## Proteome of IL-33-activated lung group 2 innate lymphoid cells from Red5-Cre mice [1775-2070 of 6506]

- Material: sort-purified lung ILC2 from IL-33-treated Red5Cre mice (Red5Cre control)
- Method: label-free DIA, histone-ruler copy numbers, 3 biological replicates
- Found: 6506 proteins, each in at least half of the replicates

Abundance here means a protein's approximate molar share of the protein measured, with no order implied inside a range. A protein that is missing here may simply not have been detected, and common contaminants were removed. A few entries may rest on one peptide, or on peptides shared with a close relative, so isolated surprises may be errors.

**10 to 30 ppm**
- Abcf2 – ATP-binding cassette sub-family F member 2 [Q99LE6]
- Abitram – Protein Abitram [Q80ZQ9]
- Acat2 – Acetyl-CoA acetyltransferase, cytosolic [Q8CAY6]
- Acsl4 – Long-chain-fatty-acid--CoA ligase 4 [Q9QUJ7]
- Alg5 – Dolichyl-phosphate beta-glucosyltransferase [Q9DB25]
- Ap1s1 – AP-1 complex subunit sigma-1A [P61967]
- Ap2a2 – AP-2 complex subunit alpha-2 [P17427]
- Ap3s1 – AP-3 complex subunit sigma-1 [Q9DCR2]
- Arfgap2 – ADP-ribosylation factor GTPase-activating protein 2 [Q99K28]
- Arhgef2 – Rho guanine nucleotide exchange factor 2 [Q60875]
- Arpc1a – Actin-related protein 2/3 complex subunit 1A [Q9R0Q6]
- Arrb1 – Beta-arrestin-1 [Q8BWG8]
- Atg3 – Ubiquitin-like-conjugating enzyme ATG3 [Q9CPX6]
- Atp6v1c1 – V-type proton ATPase subunit C 1 [Q9Z1G3]
- Atp8b4 – Phospholipid-transporting ATPase [A2ANX3]
- Atxn2l – Ataxin-2-like protein [Q7TQH0]
- Ccar1 – Cell division cycle and apoptosis regulator protein 1 [Q8CH18]
- Ccdc88b – Coiled-coil domain-containing protein 88B [Q4QRL3]
- Cdkn2aip – CDKN2A-interacting protein [Q8BI72]
- Clec2d – C-type lectin domain family 2 member D [Q91V08]
- Clint1 – Clathrin interactor 1 [Q99KN9]
- Cnot9 – CCR4-NOT transcription complex subunit 9 [Q9JKY0]
- Commd2 – COMM domain-containing protein 2 [Q8BXC6]
- Creb1 – Cyclic AMP-responsive element-binding protein 1 [Q01147]
- Csnk2a2 – Casein kinase II subunit alpha' [O54833]
- Cst3 – Cystatin-C [P21460]
- Ctnnbl1 – Beta-catenin-like protein 1 [Q9CWL8]
- Cyp51a1 – Lanosterol 14-alpha demethylase [Q8K0C4]
- Cyth1 – Cytohesin-1 [Q9QX11]
- Dbt – Lipoamide acyltransferase component of branched-chain alpha-keto acid dehydrogenase complex, mitochondrial [P53395]
- Dhrs1 – Dehydrogenase/reductase SDR family member 1 [Q99L04]
- Dnajc3 – DnaJ homolog subfamily C member 3 [Q91YW3]
- Dok2 – Docking protein 2 [O70469]
- Dync1i2 – Cytoplasmic dynein 1 intermediate chain 2 [O88487]
- Edc4 – Enhancer of mRNA-decapping protein 4 [Q3UJB9]
- Ehd3 – EH domain-containing protein 3 [Q9QXY6]
- Eml2 – Echinoderm microtubule-associated protein-like 2 [Q7TNG5]
- Enoph1 – Enolase-phosphatase E1 [Q8BGB7]
- Epb41l2 – Band 4.1-like protein 2 [O70318]
- Eps15l1 – Epidermal growth factor receptor substrate 15-like 1 [Q60902]
- Exosc10 – Exosome complex component 10 [P56960]
- FAM120A – Constitutive coactivator of PPAR-gamma-like protein 1 [Q6A0A9]
- Galnt1 – Polypeptide N-acetylgalactosaminyltransferase 1 [O08912]
- Gatd1 – Glutamine amidotransferase-like class 1 domain-containing protein 1 [Q8BFQ8]
- Gfm1 – Elongation factor G, mitochondrial [Q8K0D5]
- Git2 – ARF GTPase-activating protein GIT2 [Q9JLQ2]
- Glul – Glutamine synthetase [P15105]
- Gsdmd – Gasdermin-D [Q9D8T2]
- Icam1 – Intercellular adhesion molecule 1 [P13597]
- Idh1 – Isocitrate dehydrogenase [NADP] cytoplasmic [O88844]
- Ifi30 – Gamma-interferon-inducible lysosomal thiol reductase [Q9ESY9]
- Igbp1 – Immunoglobulin-binding protein 1 [Q61249]
- Il1rl1 – Interleukin-1 receptor-like 1 [P14719]
- Ilk – Scaffold protein ILK [O55222]
- Isg20l2 – Interferon-stimulated 20 kDa exonuclease-like 2 [Q3U1G5]
- Itgb7 – Integrin beta-7 [P26011]
- Itm2b – Integral membrane protein 2B [O89051]
- Kras – GTPase KRas [P32883]
- Lamtor1 – Ragulator complex protein LAMTOR1 [Q9CQ22]
- Larp7 – La-related protein 7 [Q05CL8]
- Lsm6 – U6 snRNA-associated Sm-like protein LSm6 [P62313]
- Lyrm4 – LYR motif-containing protein 4 [Q8K215]
- Map3k19 – Mitogen-activated protein kinase kinase kinase 19 [E9Q3S4]
- Map4k1 – Mitogen-activated protein kinase kinase kinase kinase 1 [P70218]
- Mecr – Enoyl-[acyl-carrier-protein] reductase, mitochondrial [Q9DCS3]
- Mrpl13 – Large ribosomal subunit protein uL13m [Q9D1P0]
- Mrpl40 – Large ribosomal subunit protein mL40 [Q9Z2Q5]
- Mrpl49 – Large ribosomal subunit protein mL49 [Q9CQ40]
- Msh6 – DNA mismatch repair protein Msh6 [P54276]
- Mtatp8 – ATP synthase F(0) complex subunit 8 [P03930]
- Naxd – ATP-dependent (S)-NAD(P)H-hydrate dehydratase [Q9CZ42]
- Ndufb8 – NADH dehydrogenase [ubiquinone] 1 beta subcomplex subunit 8, mitochondrial [Q9D6J5]
- Nif3l1 – NIF3-like protein 1 [Q9EQ80]
- Nifk – MKI67 FHA domain-interacting nucleolar phosphoprotein [Q91VE6]
- Nolc1 – Nucleolar and coiled-body phosphoprotein 1 [E9Q5C9]
- Nomo1 – BOS complex subunit NOMO1 [Q6GQT9]
- Nrdc – Nardilysin [Q8BHG1]
- Nubp2 – Cytosolic Fe-S cluster assembly factor NUBP2 [Q9R061]
- Nup133 – Nuclear pore complex protein Nup133 [Q8R0G9]
- Pacsin2 – Protein kinase C and casein kinase substrate in neurons protein 2 [Q9WVE8]
- Pip4k2a – Phosphatidylinositol 5-phosphate 4-kinase type-2 alpha [O70172]
- Pkn1 – Serine/threonine-protein kinase N1 [P70268]
- Pon2 – Serum paraoxonase/arylesterase 2 [Q62086]
- Ppp1r12a – Protein phosphatase 1 regulatory subunit 12A [Q9DBR7]
- Ppp1r9b – Neurabin-2 [Q6R891]
- Ppp2r5a – Serine/threonine-protein phosphatase 2A 56 kDa regulatory subunit alpha isoform [Q6PD03]
- Ppp4c – Serine/threonine-protein phosphatase 4 catalytic subunit [P97470]
- Preb – Guanine nucleotide-exchange factor SEC12 [Q9WUQ2]
- Prpf40a – Pre-mRNA-processing factor 40 homolog A [Q9R1C7]
- Ptk2b – Protein-tyrosine kinase 2-beta [Q9QVP9]
- Rnaseh2b – Ribonuclease H2 subunit B [Q80ZV0]
- Rps6ka5 – Ribosomal protein S6 kinase alpha-5 [Q8C050]
- Scamp3 – Secretory carrier-associated membrane protein 3 [O35609]
- Sec23a – Protein transport protein Sec23A [Q01405]
- Sgta – Small glutamine-rich tetratricopeptide repeat-containing protein alpha [Q8BJU0]
- Sigirr – Single Ig IL-1-related receptor [Q9JLZ8]
- Smad2 – Mothers against decapentaplegic homolog 2 [Q62432]
- Smap – Small acidic protein [Q9R0P4]
- Smarca4 – SWI/SNF-related matrix-associated actin-dependent regulator of chromatin subfamily A member 4 [Q3TKT4]
- Smg6 – Telomerase-binding protein EST1A [P61406]
- Srp68 – Signal recognition particle subunit SRP68 [Q8BMA6]
- Srpk1 – SRSF protein kinase 1 [O70551]
- Stx7 – Syntaxin-7 [O70439]
- Stxbp2 – Syntaxin-binding protein 2 [Q64324]
- Tbc1d15 – TBC1 domain family member 15 [Q9CXF4]
- Them6 – Protein THEM6 [Q80ZW2]
- Thyn1 – Thymocyte nuclear protein 1 [Q91YJ3]
- Timm44 – Mitochondrial import inner membrane translocase subunit TIM44 [O35857]
- Tmed4 – Transmembrane emp24 domain-containing protein 4 [Q8R1V4]
- Tnfaip8 – Tumor necrosis factor alpha-induced protein 8 [Q921Z5]
- Twf1 – Twinfilin-1 [Q91YR1]
- Txn2 – Thioredoxin, mitochondrial [P97493]
- Ubap2l – Ubiquitin-associated protein 2-like [Q80X50]
- Ube2h – Ubiquitin-conjugating enzyme E2 H [P62257]
- Ubqln1 – Ubiquilin-1 [Q8R317]
- Wdr18 – WD repeat-containing protein 18 [Q4VBE8]
- Zc3h11a – Zinc finger CCCH domain-containing protein 11A [Q6NZF1]
- Zmpste24 – CAAX prenyl protease 1 homolog [Q80W54]

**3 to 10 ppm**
- Aarsd1 – Alanyl-tRNA editing protein Aarsd1 [Q3THG9]
- Abhd14b – Putative protein-lysine deacylase ABHD14B [Q8VCR7]
- Acot11 – Acyl-coenzyme A thioesterase 11 [Q8VHQ9]
- Add1 – Alpha-adducin [Q9QYC0]
- Adprs – ADP-ribosylhydrolase ARH3 [Q8CG72]
- Afg3l2 – Mitochondrial inner membrane m-AAA protease component AFG3L2 [Q8JZQ2]
- Agk – Acylglycerol kinase, mitochondrial [Q9ESW4]
- Ago2 – Protein argonaute-2 [Q8CJG0]
- Aldh3a2 – Aldehyde dehydrogenase family 3 member A2 [P47740]
- Ap1g1 – AP-1 complex subunit gamma-1 [P22892]
- Apip – Methylthioribulose-1-phosphate dehydratase [Q9WVQ5]
- Arhgap30 – Rho GTPase-activating protein 30 [Q640N3]
- Asah1 – Acid ceramidase [Q9WV54]
- Ash2l – Set1/Ash2 histone methyltransferase complex subunit ASH2 [Q91X20]
- Atp13a1 – Endoplasmic reticulum transmembrane helix translocase [Q9EPE9]
- Auh – Methylglutaconyl-CoA hydratase, mitochondrial [Q9JLZ3]
- Bclaf1 – Bcl-2-associated transcription factor 1 [Q8K019]
- Bles03 – UPF0696 protein C11orf68 homolog [Q8VD62]
- Camk1d – Calcium/calmodulin-dependent protein kinase type 1D [Q8BW96]
- Cc2d1b – Coiled-coil and C2 domain-containing protein 1B [Q8BRN9]
- Ccdc47 – PAT complex subunit CCDC47 [Q9D024]
- Ccm2 – Cerebral cavernous malformations protein 2 homolog [Q8K2Y9]
- Cdkn1b – Cyclin-dependent kinase inhibitor 1B [P46414]
- Cds2 – Phosphatidate cytidylyltransferase 2 [Q99L43]
- Cenpv – Centromere protein V [Q9CXS4]
- Chmp5 – Charged multivesicular body protein 5 [Q9D7S9]
- Ckap5 – Cytoskeleton-associated protein 5 [A2AGT5]
- Clpp – ATP-dependent Clp protease proteolytic subunit, mitochondrial [O88696]
- Commd7 – COMM domain-containing protein 7 [Q8BG94]
- Cops3 – COP9 signalosome complex subunit 3 [O88543]
- Cpsf2 – Cleavage and polyadenylation specificity factor subunit 2 [O35218]
- Cpsf3 – Cleavage and polyadenylation specificity factor subunit 3 [Q9QXK7]
- Cpsf4 – Cleavage and polyadenylation specificity factor subunit 4 [Q8BQZ5]
- Crnkl1 – Crooked neck-like protein 1 [P63154]
- Cul3 – Cullin-3 [Q9JLV5]
- Dap3 – Small ribosomal subunit protein mS29 [Q9ER88]
- Dglucy – D-glutamate cyclase, mitochondrial [Q8BH86]
- Dimt1 – Dimethyladenosine transferase [Q9D0D4]
- Ech1 – Delta(3,5)-Delta(2,4)-dienoyl-CoA isomerase, mitochondrial [O35459]
- Ecpas – Proteasome adapter and scaffold protein ECM29 [Q6PDI5]
- Eif1ax – Eukaryotic translation initiation factor 1A, X-chromosomal [Q8BMJ3]
- Eif2b4 – Translation initiation factor eIF2B subunit delta [Q61749]
- Elovl5 – Very long chain fatty acid elongase 5 [Q8BHI7]
- Ermp1 – Endoplasmic reticulum metallopeptidase 1 [Q3UVK0]
- Fyb1 – FYN-binding protein 1 [O35601]
- Gale – UDP-glucose 4-epimerase [Q8R059]
- Gcn1 – Stalled ribosome sensor GCN1 [E9PVA8]
- Gfpt1 – Glutamine--fructose-6-phosphate aminotransferase [isomerizing] 1 [P47856]
- Gimap1 – GTPase IMAP family member 1 [P70224]
- Gmds – GDP-mannose 4,6 dehydratase [Q8K0C9]
- Gnas – Guanine nucleotide-binding protein G(s) subunit alpha isoforms short [P63094]
- Golt1b – Vesicle transport protein GOT1B [Q9CR60]
- Gorasp2 – Golgi reassembly-stacking protein 2 [Q99JX3]
- Grap – GRB2-related adapter protein [Q9CX99]
- Grhpr – Glyoxylate reductase/hydroxypyruvate reductase [Q91Z53]
- Gtf2f1 – General transcription factor IIF subunit 1 [Q3THK3]
- Gvin1 – Interferon-induced very large GTPase 1 [Q80SU7]
- Hat1 – Histone acetyltransferase type B catalytic subunit [Q8BY71]
- Hdhd5 – Haloacid dehalogenase-like hydrolase domain-containing 5 [Q91WM2]
- Hibch – 3-hydroxyisobutyryl-CoA hydrolase, mitochondrial [Q8QZS1]
- Hnrnph3 – Heterogeneous nuclear ribonucleoprotein H3 [D3YWT1]
- Hpcal1 – Hippocalcin-like protein 1 [P62748]
- Hspa2 – Heat shock-related 70 kDa protein 2 [P17156]
- Hspbp1 – Hsp70-binding protein 1 [Q99P31]
- Htatsf1 – 17S U2 SnRNP complex component HTATSF1 [Q8BGC0]
- Icam2 – Intercellular adhesion molecule 2 [P35330]
- Ints3 – Integrator complex subunit 3 [Q7TPD0]
- Isg15 – Ubiquitin-like protein ISG15 [Q64339]
- Kif2a – Kinesin-like protein KIF2A [P28740]
- Kpna1 – Importin subunit alpha-5 [Q60960]
- Krr1 – KRR1 small subunit processome component homolog [Q8BGA5]
- Lactb – Serine beta-lactamase-like protein LACTB, mitochondrial [Q9EP89]
- Lamtor2 – Ragulator complex protein LAMTOR2 [Q9JHS3]
- Lamtor4 – Ragulator complex protein LAMTOR4 [Q8CF66]
- Lman1 – Protein ERGIC-53 [Q9D0F3]
- Man2a1 – Alpha-mannosidase 2 [P27046]
- Map2k6 – Dual specificity mitogen-activated protein kinase kinase 6 [P70236]
- Map3k21 – Mitogen-activated protein kinase kinase kinase 21 [Q8VDG6]
- Mavs – Mitochondrial antiviral-signaling protein [Q8VCF0]
- Mcmbp – Mini-chromosome maintenance complex-binding protein [Q8R3C0]
- Mesd – LRP chaperone MESD [Q9ERE7]
- Mfsd10 – Major facilitator superfamily domain-containing protein 10 [Q9D2V8]
- Mix23 – Protein MIX23 [Q8R3Q6]
- Mrpl12 – Large ribosomal subunit protein bL12m [Q9DB15]
- Mrpl21 – Large ribosomal subunit protein bL21m [Q9D1N9]
- Mrpl24 – Large ribosomal subunit protein uL24m [Q9CQ06]
- Mrpl37 – Large ribosomal subunit protein mL37 [Q921S7]
- Mrpl41 – Large ribosomal subunit protein mL41 [Q9CQN7]
- Mrpl46 – Large ribosomal subunit protein mL46 [Q9EQI8]
- Mrpl50 – Large ribosomal subunit protein mL50 [Q8VDT9]
- Mrpl53 – Large ribosomal subunit protein mL53 [Q9D1H8]
- Msi2 – RNA-binding protein Musashi homolog 2 [Q920Q6]
- Mta3 – Metastasis-associated protein MTA3 [Q924K8]
- Mtco1 – Cytochrome c oxidase subunit 1 [P00397]
- Naa10 – N-alpha-acetyltransferase 10 [Q9QY36]
- Nae1 – NEDD8-activating enzyme E1 regulatory subunit [Q8VBW6]
- Napg – Gamma-soluble NSF attachment protein [Q9CWZ7]
- Ndrg3 – Protein NDRG3 [Q9QYF9]
- Ndufaf2 – NADH dehydrogenase [ubiquinone] 1 alpha subcomplex assembly factor 2 [Q59J78]
- Nit1 – Deaminated glutathione amidase [Q8VDK1]
- Nme3 – Nucleoside diphosphate kinase 3 [Q9WV85]
- Nop2 – 28S rRNA (cytosine-C(5))-methyltransferase [Q922K7]
- Nubp1 – Cytosolic Fe-S cluster assembly factor NUBP1 [Q9R060]
- Nup107 – Nuclear pore complex protein Nup107 [Q8BH74]
- Nup43 – Nucleoporin Nup43 [P59235]
- Ogt – UDP-N-acetylglucosamine--peptide N-acetylglucosaminyltransferase 110 kDa subunit [Q8CGY8]
- Osgep – tRNA N6-adenosine threonylcarbamoyltransferase [Q8BWU5]
- Pak1ip1 – p21-activated protein kinase-interacting protein 1 [Q9DCE5]
- Pcbd2 – Pterin-4-alpha-carbinolamine dehydratase 2 [Q9CZL5]
- Pde12 – 2',5'-phosphodiesterase 12 [Q3TIU4]
- Pgm2l1 – Glucose 1,6-bisphosphate synthase [Q8CAA7]
- Picalm – Phosphatidylinositol-binding clathrin assembly protein [Q7M6Y3]
- Pigk – GPI-anchor transamidase [Q9CXY9]
- Plekha2 – Pleckstrin homology domain-containing family A member 2 [Q9ERS5]
- Pola2 – DNA polymerase alpha subunit B [P33611]
- Polr2a – DNA-directed RNA polymerase II subunit RPB1 [P08775]
- Ppat – Amidophosphoribosyltransferase [Q8CIH9]
- Ppp3r1 – Calcineurin subunit B type 1 [Q63810]
- Ppp4r2 – Serine/threonine-protein phosphatase 4 regulatory subunit 2 [Q0VGB7]
- Prkaa1 – 5'-AMP-activated protein kinase catalytic subunit alpha-1 [Q5EG47]
- Prpf3 – U4/U6 small nuclear ribonucleoprotein Prp3 [Q922U1]
- Prpf38a – Pre-mRNA-splicing factor 38A [Q4FK66]
- Psmf1 – Proteasome inhibitor PI31 subunit [Q8BHL8]
- Pstpip1 – Proline-serine-threonine phosphatase-interacting protein 1 [P97814]
- Ptp4a2 – Protein tyrosine phosphatase type IVA 2 [O70274]
- Pts – 6-pyruvoyl tetrahydrobiopterin synthase [Q9R1Z7]
- Pum3 – Pumilio homolog 3 [Q8BKS9]
- Pus1 – Pseudouridylate synthase 1 homolog [Q9WU56]
- Pygl – Glycogen phosphorylase, liver form [Q9ET01]
- Qki – KH domain-containing RNA-binding protein QKI [Q9QYS9]
- Rab19 – Ras-related protein Rab-19 [P35294]
- Rad23a – UV excision repair protein RAD23 homolog A [P54726]
- Rassf5 – Ras association domain-containing protein 5 [Q5EBH1]
- Rbbp5 – Retinoblastoma-binding protein 5 [Q8BX09]
- Rbm22 – Pre-mRNA-splicing factor RBM22 [Q8BHS3]
- Rbx1 – E3 ubiquitin-protein ligase RBX1 [P62878]
- Rcn2 – Reticulocalbin-2 [Q8BP92]
- Rdh11 – Retinol dehydrogenase 11 [Q9QYF1]
- Rftn1 – Raftlin [Q6A0D4]
- Ric8a – Chaperone Ric-8A [Q3TIR3]
- Rpf2 – Ribosome production factor 2 homolog [Q9JJ80]
- Rps19bp1 – Active regulator of SIRT1 [Q8C6B9]
- Rrp9 – U3 small nucleolar RNA-interacting protein 2 [Q91WM3]
- Rwdd1 – RWD domain-containing protein 1 [Q9CQK7]
- Sh3gl1 – Endophilin-A2 [Q62419]
- Sh3glb1 – Endophilin-B1 [Q9JK48]
- Sltm – SAFB-like transcription modulator [Q8CH25]
- Snap23 – Synaptosomal-associated protein 23 [O09044]
- Snap29 – Synaptosomal-associated protein 29 [Q9ERB0]
- Snx6 – Sorting nexin-6 [Q6P8X1]
- Srpra – Signal recognition particle receptor subunit alpha [Q9DBG7]
- Srsf9 – Serine/arginine-rich splicing factor 9 [Q9D0B0]
- Stap1 – Signal-transducing adaptor protein 1 [Q9JM90]
- Stk17b – Serine/threonine-protein kinase 17B [Q8BG48]
- Stk39 – STE20/SPS1-related proline-alanine-rich protein kinase [Q9Z1W9]
- Stt3b – Dolichyl-diphosphooligosaccharide--protein glycosyltransferase subunit STT3B [Q3TDQ1]
- Szrd1 – SUZ RNA-binding domain-containing [Q6NXN1]
- Tbl3 – Transducin beta-like protein 3 [Q8C4J7]
- Thoc1 – THO complex subunit 1 [Q8R3N6]
- Thoc3 – THO complex subunit 3 [Q8VE80]
- Thumpd3 – tRNA (guanine(6)-N(2))-methyltransferase THUMP3 [P97770]
- Tmem165 – Putative divalent cation/proton antiporter TMEM165 [P52875]
- Tpd52 – Tumor protein D52 [Q62393]
- Trappc1 – Trafficking protein particle complex subunit 1 [Q5NCF2]
- Ttc39b – Tetratricopeptide repeat protein 39B [Q8BYY4]
- Tubb6 – Tubulin beta-6 chain [Q922F4]
- Tubg1 – Tubulin gamma-1 chain [P83887]
- U2surp – U2 snRNP-associated SURP motif-containing protein [Q6NV83]
- Ubl4a – Ubiquitin-like protein 4A [P21126]
- Ufc1 – Ubiquitin-fold modifier-conjugating enzyme 1 [Q9CR09]
- Unc13d – Protein unc-13 homolog D [B2RUP2]
- Urod – Uroporphyrinogen decarboxylase [P70697]
- Vps26a – Vacuolar protein sorting-associated protein 26A [P40336]
- Wbp11 – WW domain-binding protein 11 [Q923D5]
- Xrcc5 – X-ray repair cross-complementing protein 5 [P27641]
- Zbtb8os – Protein archease [Q505B7]
- Zc3h15 – Zinc finger CCCH domain-containing protein 15 [Q3TIV5]
- Znf593 – Zinc finger protein 593 [Q9DB42]